## MIA2 (CTAGE family member 5 isoform 8), Sus scrofa

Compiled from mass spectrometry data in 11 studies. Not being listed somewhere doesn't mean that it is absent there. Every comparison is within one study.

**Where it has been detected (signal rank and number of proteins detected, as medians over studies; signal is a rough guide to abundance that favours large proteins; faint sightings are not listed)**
endometrium: rank 1100 of 5100 (1 study)
jejunum: rank 910 of 3500 (1 study)
pancreas: rank 1400 of 6500 (2 studies, 810 to 2000)
fermented sausage (Sus scrofa with Lactococcus lactis): rank 850 of 1900 (1 study)
ileum: rank 1200 of 3300 (1 study)
anterior pituitary cells: rank 2100 of 6400 (1 study)
stomach pylorus: rank 1500 of 3000 (1 study)
pancreatic ductal organoids: rank 2600 of 8300 (1 study)
liver: rank 2200 of 5600 (1 study)
stomach fundus: rank 1500 of 2400 (1 study)
cecum: rank 2100 of 3500 (1 study)
heart left ventricle: rank 2200 of 3500 (1 study)
kidney: rank 2100 of 3300 (1 study)
cerebral cortex: rank 3200 of 4600 (1 study)